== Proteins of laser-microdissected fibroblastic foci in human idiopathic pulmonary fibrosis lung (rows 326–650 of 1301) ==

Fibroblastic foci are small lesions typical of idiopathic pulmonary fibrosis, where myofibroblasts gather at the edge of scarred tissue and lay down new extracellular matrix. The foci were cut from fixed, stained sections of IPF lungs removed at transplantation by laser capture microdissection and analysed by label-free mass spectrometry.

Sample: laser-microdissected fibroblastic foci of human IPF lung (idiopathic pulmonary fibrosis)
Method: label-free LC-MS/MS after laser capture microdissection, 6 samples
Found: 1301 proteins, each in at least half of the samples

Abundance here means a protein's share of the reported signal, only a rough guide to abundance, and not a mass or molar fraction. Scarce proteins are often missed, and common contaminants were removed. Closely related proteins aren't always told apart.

Collagen alpha-2(IV) chain (COL4A2): 0.042%; Napsin-A (NAPSA): 0.042%, seen in 5 of 6; Cytoplasmic dynein 1 heavy chain 1 (DYNC1H1): 0.041%; Reticulon-4 (RTN4): 0.041%, seen in 5 of 6; Aspartate--tRNA ligase, cytoplasmic (DARS1): 0.041%; Trifunctional enzyme subunit beta, mitochondrial (HADHB): 0.041%; Immunoglobulin kappa variable 3D-11 (IGKV3D-11/IGKV3-11): 0.041%, seen in 3 of 6; THO complex subunit 4 (ALYREF): 0.041%, seen in 5 of 6; Lysosome membrane protein 2 (SCARB2): 0.041%; Immunoglobulin lambda constant 2 (IGLC2/IGLC3/IGLC6/…): 0.041%, seen in 5 of 6; ELAV-like protein 1 (ELAVL1): 0.041%; Vacuolar protein sorting-associated protein 35 (VPS35): 0.04%; X-ray repair cross-complementing protein 5 (XRCC5): 0.04%; Prohibitin-2 (PHB2): 0.04%; Major vault protein (MVP): 0.04%; Nucleolin (NCL): 0.04%; Leukocyte elastase inhibitor (SERPINB1): 0.04%; 10 kDa heat shock protein, mitochondrial (HSPE1): 0.04%; Septin-9 (SEPTIN9): 0.04%; Large ribosomal subunit protein uL29 (RPL35): 0.04%; 60 kDa heat shock protein, mitochondrial (HSPD1): 0.04%; Complement component C9 (C9): 0.04%; Annexin A11 (ANXA11): 0.04%; Large ribosomal subunit protein eL20 (RPL18A): 0.039%, seen in 5 of 6; Guanine nucleotide-binding protein G(i) subunit alpha-2 (GNAI2): 0.039%; Rho GTPase-activating protein 1 (ARHGAP1): 0.039%; 14-3-3 protein gamma (YWHAG): 0.039%, seen in 5 of 6; Small ribosomal subunit protein uS12 (RPS23): 0.039%.
Small ribosomal subunit protein eS21 (RPS21): 0.039%; Aldo-keto reductase family 1 member A1 (AKR1A1): 0.039%; Large ribosomal subunit protein uL5 (RPL11): 0.039%; Adapter SH3BGRL (SH3BGRL): 0.039%; Zinc-alpha-2-glycoprotein (AZGP1): 0.039%; ADP-ribosylation factor 1 (ARF1/ARF3): 0.038%; Malate dehydrogenase, cytoplasmic (MDH1): 0.038%; Septin-2 (SEPTIN2): 0.038%; Large ribosomal subunit protein eL27 (RPL27): 0.038%; Lamin-B2 (LMNB2): 0.038%; Eukaryotic translation initiation factor 5A-1 (EIF5A/EIF5AL1): 0.038%; Nucleophosmin (NPM1): 0.038%; Interleukin enhancer-binding factor 2 (ILF2): 0.038%; GTP-binding nuclear protein Ran (RAN): 0.038%, seen in 5 of 6; Superoxide dismutase [Mn], mitochondrial (SOD2): 0.038%; 3-hydroxyacyl-CoA dehydrogenase type-2 (HSD17B10): 0.037%; Dolichyl-diphosphooligosaccharide--protein glycosyltransferase subunit STT3A (STT3A): 0.037%; Immunoglobulin lambda variable 1-47 (IGLV1-47/IGLV1-44): 0.037%, seen in 5 of 6; Calpain small subunit 1 (CAPNS1): 0.037%, seen in 5 of 6; Proteasome activator complex subunit 1 (PSME1): 0.037%; Prohibitin 1 (PHB1): 0.037%; Large ribosomal subunit protein eL24 (RPL24): 0.037%; PDZ and LIM domain protein 7 (PDLIM7): 0.037%, seen in 4 of 6; Aldehyde dehydrogenase 1A1 (ALDH1A1): 0.037%; EGF-containing fibulin-like extracellular matrix protein 1 (EFEMP1): 0.036%, seen in 5 of 6; V-type proton ATPase catalytic subunit A (ATP6V1A): 0.036%; Plasma protease C1 inhibitor (SERPING1): 0.036%, seen in 5 of 6; Small nuclear ribonucleoprotein E (SNRPE): 0.036%.
Prostaglandin F2 receptor negative regulator (PTGFRN): 0.035%, seen in 5 of 6; Myristoylated alanine-rich C-kinase substrate (MARCKS): 0.035%, seen in 4 of 6; T-complex protein 1 subunit delta (CCT4): 0.035%; Dolichyl-diphosphooligosaccharide--protein glycosyltransferase subunit DAD1 (DAD1): 0.035%; HLA class I histocompatibility antigen, A alpha chain (HLA-A): 0.035%; Vigilin (HDLBP): 0.035%; Proteasome subunit beta type-1 (PSMB1): 0.035%; Cytochrome c oxidase subunit 5A, mitochondrial (COX5A): 0.035%, seen in 5 of 6; Adipocyte enhancer-binding protein 1 (AEBP1): 0.035%; Elongation factor Tu, mitochondrial (TUFM): 0.034%; Epoxide hydrolase 1 (EPHX1): 0.034%; Small ribosomal subunit protein eS8 (RPS8): 0.034%; Ectonucleoside triphosphate diphosphohydrolase 1 (ENTPD1): 0.034%, seen in 5 of 6; Protein PML (PML): 0.034%; 26S proteasome non-ATPase regulatory subunit 2 (PSMD2): 0.034%; Coatomer subunit beta' (COPB2): 0.033%; Serine/arginine-rich splicing factor 7 (SRSF7): 0.033%; Acyl-CoA-binding protein (DBI): 0.033%, seen in 5 of 6; Immunoglobulin heavy constant mu (IGHM): 0.033%; C-type mannose receptor 2 (MRC2): 0.033%; HLA class II histocompatibility antigen, DR alpha chain (HLA-DRA): 0.033%; Phosphoglucomutase-1 (PGM1): 0.033%; Interleukin enhancer-binding factor 3 (ILF3): 0.033%; Multifunctional procollagen lysine hydroxylase and glycosyltransferase LH3 (PLOD3): 0.033%, seen in 3 of 6; Rho GDP-dissociation inhibitor 2 (ARHGDIB): 0.033%; PDZ and LIM domain protein 1 (PDLIM1): 0.033%; Small ribosomal subunit protein eS7 (RPS7): 0.033%; Heterogeneous nuclear ribonucleoprotein Q (SYNCRIP): 0.033%, seen in 5 of 6.
Myoferlin (MYOF): 0.033%; Ras-related protein Rab-7a (RAB7A): 0.032%; Heterogeneous nuclear ribonucleoprotein H3 (HNRNPH3): 0.032%; Transaldolase (TALDO1): 0.032%; Large ribosomal subunit protein eL21 (RPL21): 0.032%, seen in 5 of 6; Proteasome subunit alpha type-5 (PSMA5): 0.032%; Clathrin light chain A (CLTA): 0.032%; Eukaryotic translation initiation factor 2 subunit 3 (EIF2S3/EIF2S3B): 0.032%, seen in 5 of 6; Sarcoplasmic/endoplasmic reticulum calcium ATPase 2 (ATP2A2): 0.032%; Aspartate aminotransferase, mitochondrial (GOT2): 0.032%; Heterogeneous nuclear ribonucleoprotein R (HNRNPR): 0.032%; Protein disulfide-isomerase A4 (PDIA4): 0.032%; Large ribosomal subunit protein uL24 (RPL26/RPL26L1): 0.031%, seen in 5 of 6; Cytochrome b-c1 complex subunit 1, mitochondrial (UQCRC1): 0.031%, seen in 5 of 6; RNA-binding protein 3 (RBM3): 0.031%; Proteasome subunit beta type-6 (PSMB6): 0.031%, seen in 5 of 6; Copine-1 (CPNE1): 0.031%; T-complex protein 1 subunit alpha (TCP1): 0.031%; Transmembrane emp24 domain-containing protein 9 (TMED9): 0.031%; Translocon-associated protein subunit alpha (SSR1): 0.031%, seen in 5 of 6; Small nuclear ribonucleoprotein-associated protein N (SNRPN/SNRPB): 0.031%; Complement C1q subcomponent subunit B (C1QB): 0.031%; Carbonyl reductase [NADPH] 3 (CBR3): 0.031%; Arginase-1 (ARG1): 0.031%; 6-phosphogluconate dehydrogenase, decarboxylating (PGD): 0.031%; Latent-transforming growth factor beta-binding protein 2 (LTBP2): 0.031%, seen in 5 of 6; Cysteine-rich protein 2 (CRIP2): 0.031%, seen in 5 of 6; Proteasome subunit alpha type-7 (PSMA7): 0.031%.
Proteasome subunit alpha type-4 (PSMA4): 0.03%; Prostacyclin synthase (PTGIS): 0.03%, seen in 5 of 6; Aldehyde dehydrogenase, mitochondrial (ALDH2): 0.03%; PRA1 family protein 3 (ARL6IP5): 0.03%; Stress-70 protein, mitochondrial (HSPA9): 0.03%; Lamin-B1 (LMNB1): 0.03%; Platelet-derived growth factor receptor beta (PDGFRB): 0.03%, seen in 5 of 6; Calreticulin (CALR): 0.03%, seen in 5 of 6; Endoplasmic reticulum resident protein 44 (ERP44): 0.03%; Proteasome subunit alpha type-1 (PSMA1): 0.029%; Ubiquitin-conjugating enzyme E2 N (UBE2N/UBE2NL): 0.029%; Carbonic anhydrase 1 (CA1): 0.029%; AP-2 complex subunit beta (AP2B1): 0.029%; Heterochromatin protein 1-binding protein 3 (HP1BP3): 0.029%; Polypyrimidine tract-binding protein 1 (PTBP1): 0.029%; High mobility group protein B1 (HMGB1/HMGB1P1): 0.029%, seen in 5 of 6; Tubulin beta-6 chain (TUBB6): 0.029%; Kininogen-1 (KNG1): 0.029%; Microtubule-associated protein 4 (MAP4): 0.029%; Cytoplasmic aconitate hydratase (ACO1): 0.029%; PDZ and LIM domain protein 3 (PDLIM3): 0.029%, seen in 5 of 6; Complex I assembly factor ACAD9, mitochondrial (ACAD9): 0.029%, seen in 4 of 6; Thymidine phosphorylase (TYMP): 0.029%; Eukaryotic initiation factor 4A-III (EIF4A3): 0.029%; Deoxynucleoside triphosphate triphosphohydrolase SAMHD1 (SAMHD1): 0.029%; RNA-binding motif protein, X chromosome (RBMX): 0.028%, seen in 5 of 6; Adenine phosphoribosyltransferase (APRT): 0.028%; Core histone macro-H2A.1 (MACROH2A1): 0.028%.
Annexin A3 (ANXA3): 0.028%; Drebrin (DBN1): 0.028%; Cytoplasmic dynein 2 heavy chain 1 (DYNC2H1): 0.028%, seen in 3 of 6; Sorcin (SRI): 0.028%; ATP-dependent RNA helicase A (DHX9): 0.028%; Cystatin-B (CSTB): 0.028%, seen in 4 of 6; Proteasome subunit alpha type-6 (PSMA6): 0.028%; Coactosin-like protein (COTL1): 0.028%; Destrin (DSTN): 0.028%, seen in 4 of 6; Sideroflexin-3 (SFXN3): 0.028%; Transthyretin (TTR): 0.028%, seen in 5 of 6; T-complex protein 1 subunit beta (CCT2): 0.028%; Small ribosomal subunit protein eS12 (RPS12): 0.027%; Adenylate kinase isoenzyme 1 (AK1): 0.027%; Isocitrate dehydrogenase [NADP] cytoplasmic (IDH1): 0.027%; Elongation factor 1-beta (EEF1B2): 0.027%, seen in 4 of 6; Non-POU domain-containing octamer-binding protein (NONO): 0.027%; Actin-related protein 2/3 complex subunit 1B (ARPC1B): 0.027%; Collagen triple helix repeat-containing protein 1 (CTHRC1): 0.027%, seen in 5 of 6; T-complex protein 1 subunit theta (CCT8): 0.027%; Dihydrolipoyllysine-residue succinyltransferase component of 2-oxoglutarate dehydrogenase complex, mitochondrial (DLST): 0.027%; Serine/threonine-protein phosphatase 2A 65 kDa regulatory subunit A alpha isoform (PPP2R1A): 0.027%; 3-ketoacyl-CoA thiolase, mitochondrial (ACAA2): 0.027%; Large ribosomal subunit protein eL28 (RPL28): 0.027%, seen in 5 of 6; 26S proteasome non-ATPase regulatory subunit 11 (PSMD11): 0.027%; Protein transport protein Sec61 subunit alpha isoform 1 (SEC61A1/SEC61A2): 0.027%, seen in 5 of 6; UDP-glucose 6-dehydrogenase (UGDH): 0.027%, seen in 5 of 6; Proteasome subunit beta type-2 (PSMB2): 0.026%, seen in 5 of 6.
Collagen alpha-1(VIII) chain (COL8A1): 0.026%, seen in 5 of 6; Glucose-6-phosphate 1-dehydrogenase (G6PD): 0.026%; Protein transport protein Sec23A (SEC23A): 0.026%; Hsc70-interacting protein (ST13/ST13P5/ST13P4): 0.026%; Ceruloplasmin (CP): 0.026%; Transmembrane protein 43 (TMEM43): 0.026%; Eukaryotic translation initiation factor 2 subunit 1 (EIF2S1): 0.026%; Pigment epithelium-derived factor (SERPINF1): 0.026%; Calpain-2 catalytic subunit (CAPN2): 0.026%; Mitogen-activated protein kinase 1 (MAPK1): 0.026%; N-acetyl-D-glucosamine kinase (NAGK): 0.026%, seen in 5 of 6; Poly(rC)-binding protein 2 (PCBP2): 0.026%, seen in 4 of 6; Golgi-associated plant pathogenesis-related protein 1 (GLIPR2): 0.025%, seen in 5 of 6; Glutamate dehydrogenase 1, mitochondrial (GLUD1/GLUD2): 0.025%; Collagen alpha-1(XV) chain (COL15A1): 0.025%; Cytosol aminopeptidase (LAP3): 0.025%; Large ribosomal subunit protein uL22 (RPL17): 0.025%; Flavin reductase (NADPH) (BLVRB): 0.025%; Eukaryotic translation initiation factor 4B (EIF4B): 0.025%, seen in 4 of 6; Nucleobindin-1 (NUCB1): 0.025%; Vesicle-trafficking protein SEC22b (SEC22B): 0.025%; Latexin (LXN): 0.025%, seen in 4 of 6; Ras-related protein Rab-2A (RAB2A/RAB2B): 0.025%; Mannosyl-oligosaccharide glucosidase (MOGS): 0.025%, seen in 5 of 6; ATP synthase peripheral stalk subunit OSCP, mitochondrial (ATP5PO): 0.025%; Glucosidase 2 subunit beta (PRKCSH): 0.025%; Citrate synthase, mitochondrial (CS): 0.024%, seen in 5 of 6; Antithrombin-III (SERPINC1): 0.024%.
Cytosolic non-specific dipeptidase (CNDP2): 0.024%; Splicing factor 3B subunit 3 (SF3B3): 0.024%; Carbonyl reductase [NADPH] 1 (CBR1): 0.024%; RNA-binding protein Raly (RALY): 0.024%; Reticulocalbin-1 (RCN1): 0.024%, seen in 5 of 6; Aflatoxin B1 aldehyde reductase member 2 (AKR7A2): 0.024%, seen in 5 of 6; Spliceosome RNA helicase DDX39B (DDX39B): 0.024%; PDZ and LIM domain protein 4 (PDLIM4): 0.024%, seen in 5 of 6; Hexokinase-1 (HK1): 0.024%; Copine-3 (CPNE3): 0.024%; Coatomer subunit alpha (COPA): 0.024%; Ras GTPase-activating-like protein IQGAP2 (IQGAP2): 0.024%; F-actin-capping protein subunit alpha-1 (CAPZA1): 0.023%; Sodium/potassium-transporting ATPase subunit alpha-1 (ATP1A1): 0.023%; Membrane-associated progesterone receptor component 1 (PGRMC1): 0.023%; Small nuclear ribonucleoprotein Sm D1 (SNRPD1): 0.023%; Stress-induced-phosphoprotein 1 (STIP1): 0.023%; Far upstream element-binding protein 2 (KHSRP): 0.023%; Proteasome subunit beta type-4 (PSMB4): 0.022%; T-complex protein 1 subunit gamma (CCT3): 0.022%; Heterogeneous nuclear ribonucleoprotein U-like protein 2 (HNRNPUL2): 0.022%; Nucleoside diphosphate kinase B (NME2/NME2P1): 0.022%; Signal peptidase complex catalytic subunit SEC11A (SEC11A): 0.022%; Cullin-associated NEDD8-dissociated protein 1 (CAND1): 0.022%; Matrin-3 (MATR3): 0.022%; Non-selective voltage-gated ion channel VDAC1 (VDAC1): 0.022%, seen in 5 of 6; Nidogen-2 (NID2): 0.022%; Phosphatidylinositol-binding clathrin assembly protein (PICALM): 0.022%.
AP-2 complex subunit mu (AP2M1): 0.022%; Signal peptidase complex subunit 2 (SPCS2): 0.022%; Integrin beta-1 (ITGB1): 0.022%; Ras-related protein Rab-14 (RAB14): 0.022%; Methanethiol oxidase (SELENBP1): 0.022%; Very long-chain specific acyl-CoA dehydrogenase, mitochondrial (ACADVL): 0.022%; Transmembrane emp24 domain-containing protein 10 (TMED10): 0.022%; Protein transport protein Sec31A (SEC31A): 0.022%; Adipocyte plasma membrane-associated protein (APMAP): 0.022%; Puromycin-sensitive aminopeptidase (NPEPPS): 0.022%; Heterogeneous nuclear ribonucleoprotein L (HNRNPL): 0.021%; Eosinophil peroxidase (EPX): 0.021%; Probable ATP-dependent RNA helicase DDX5 (DDX5): 0.021%; Ras-related protein Rab-10 (RAB10): 0.021%, seen in 5 of 6; Isocitrate dehydrogenase [NADP], mitochondrial (IDH2): 0.021%; Putative protein-lysine deacylase ABHD14B (ABHD14B): 0.021%; Peptidyl-prolyl cis-trans isomerase FKBP9 (FKBP9): 0.021%, seen in 3 of 6; Laminin subunit gamma-1 (LAMC1): 0.021%; Large ribosomal subunit protein uL14 (RPL23): 0.021%, seen in 5 of 6; Aldo-keto reductase family 1 member B1 (AKR1B1): 0.021%; DNA-dependent protein kinase catalytic subunit (PRKDC): 0.021%; Glutathione peroxidase 1 (GPX1): 0.021%; Transformer-2 protein homolog beta (TRA2B): 0.021%; 26S proteasome non-ATPase regulatory subunit 5 (PSMD5): 0.021%; Enhancer of rudimentary homolog (ERH): 0.021%, seen in 4 of 6; Tensin-1 (TNS1): 0.021%; Ubiquitin thioesterase OTUB1 (OTUB1): 0.021%; Coatomer subunit delta (ARCN1): 0.021%, seen in 5 of 6.
F-actin-capping protein subunit alpha-2 (CAPZA2): 0.021%, seen in 5 of 6; Protein Niban 2 (NIBAN2): 0.021%; Integrin alpha-V (ITGAV): 0.021%; CD9 antigen (CD9): 0.021%, seen in 5 of 6; Splicing factor 3A subunit 1 (SF3A1): 0.021%, seen in 5 of 6; Eukaryotic translation initiation factor 4H (EIF4H): 0.02%, seen in 5 of 6; Guanine nucleotide-binding protein G(I)/G(S)/G(T) subunit beta-1 (GNB1): 0.02%, seen in 5 of 6; Ras-related protein Rab-1B (RAB1B): 0.02%, seen in 4 of 6; Programmed cell death 6-interacting protein (PDCD6IP): 0.02%; Ras suppressor protein 1 (RSU1): 0.02%, seen in 5 of 6; Receptor-type tyrosine-protein phosphatase C (PTPRC): 0.02%; Peroxisomal multifunctional enzyme type 2 (HSD17B4): 0.02%; Thy-1 membrane glycoprotein (THY1): 0.02%, seen in 4 of 6; T-complex protein 1 subunit eta (CCT7): 0.02%; PDZ and LIM domain protein 5 (PDLIM5): 0.02%; Extracellular superoxide dismutase [Cu-Zn] (SOD3): 0.02%, seen in 5 of 6; ATP-dependent RNA helicase DDX3X (DDX3X/DDX3Y): 0.02%; Membrane-associated progesterone receptor component 2 (PGRMC2): 0.019%; Coronin-1B (CORO1B): 0.019%; Probable ATP-dependent RNA helicase DDX17 (DDX17): 0.019%; Putative hydrolase DDAH2 (DDAH2): 0.019%; Complement C1q subcomponent subunit C (C1QC): 0.019%, seen in 5 of 6; Proliferation-associated protein 2G4 (PA2G4): 0.019%; Importin subunit beta-1 (KPNB1): 0.019%; Spondin-1 (SPON1): 0.019%; Alanine--tRNA ligase, cytoplasmic (AARS1): 0.019%; Myeloblastin (PRTN3): 0.019%; Hypoxia up-regulated protein 1 (HYOU1): 0.019%.
Steryl-sulfatase (STS): 0.019%, seen in 4 of 6; Heat shock protein 75 kDa, mitochondrial (TRAP1): 0.019%, seen in 5 of 6; Serpin B6 (SERPINB6): 0.019%, seen in 5 of 6; Sorting nexin-3 (SNX3): 0.019%; Peptidyl-prolyl cis-trans isomerase FKBP10 (FKBP10): 0.019%, seen in 5 of 6; AP-2 complex subunit sigma (AP2S1): 0.019%, seen in 4 of 6; KH domain-containing, RNA-binding, signal transduction-associated protein 1 (KHDRBS1): 0.019%; Caveolin-1 (CAV1): 0.019%; Tubulin alpha-4A chain (TUBA4A): 0.019%; Early endosome antigen 1 (EEA1): 0.019%; Inorganic pyrophosphatase (PPA1): 0.019%, seen in 5 of 6; Proteasome subunit beta type-3 (PSMB3): 0.018%; Glutathione reductase, mitochondrial (GSR): 0.018%; Leucine-rich repeat-containing protein 59 (LRRC59): 0.018%, seen in 5 of 6; Cell division cycle 5-like protein (CDC5L): 0.018%, seen in 3 of 6; Multifunctional protein CAD (CAD): 0.018%, seen in 3 of 6; Heterogeneous nuclear ribonucleoprotein F (HNRNPF): 0.018%; Lysosomal alpha-glucosidase (GAA): 0.018%, seen in 5 of 6; DNA repair nuclease/redox regulator APEX1 (APEX1): 0.018%, seen in 5 of 6; Valine--tRNA ligase (VARS1): 0.018%; AP-2 complex subunit alpha-1 (AP2A1): 0.018%; Lipoma-preferred partner (LPP): 0.018%, seen in 5 of 6; Prenylcysteine oxidase 1 (PCYOX1): 0.018%; ATP-dependent 6-phosphofructokinase, liver type (PFKL): 0.018%; 26S proteasome regulatory subunit 4 (PSMC1): 0.017%; Alpha-parvin (PARVA): 0.017%; Procollagen C-endopeptidase enhancer 1 (PCOLCE): 0.017%, seen in 5 of 6; Complement C1s subcomponent (C1S): 0.017%, seen in 5 of 6.
Large ribosomal subunit protein eL38 (RPL38): 0.017%; Dynactin subunit 2 (DCTN2): 0.017%; Cytochrome b5 (CYB5A): 0.017%, seen in 4 of 6; Heat shock protein beta-6 (HSPB6): 0.017%, seen in 4 of 6; Cytochrome c (CYCS): 0.017%, seen in 5 of 6; ATP-dependent RNA helicase DDX1 (DDX1): 0.017%; Transportin-1 (TNPO1): 0.017%; Elastin (ELN): 0.017%, seen in 5 of 6; Integrin beta-5 (ITGB5): 0.017%, seen in 5 of 6; Protein S100-A13 (S100A13): 0.017%, seen in 5 of 6; Non-histone chromosomal protein HMG-17 (HMGN2/HMGN3): 0.017%, seen in 4 of 6; ADP/ATP translocase 2 (SLC25A5): 0.017%; Galectin-7 (LGALS7): 0.017%, seen in 5 of 6; Glutathione peroxidase 3 (GPX3): 0.017%, seen in 4 of 6; Protein AMBP (AMBP): 0.017%, seen in 3 of 6; Eukaryotic translation initiation factor 3 subunit E (EIF3E): 0.017%; Peptidyl-prolyl cis-trans isomerase FKBP3 (FKBP3): 0.017%.